## Drosophila melanogaster Usp1, BcDNA.LD22910 [Q8I077]

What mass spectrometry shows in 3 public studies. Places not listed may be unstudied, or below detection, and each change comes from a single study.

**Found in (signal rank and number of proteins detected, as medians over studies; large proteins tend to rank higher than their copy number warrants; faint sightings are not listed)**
• prepupa	rank 2100 of 6900 (1 study)
• larva	rank 2000 of 5000 (1 study)
• head	rank 4000 of 5800 (2 studies, 3700 to 4300)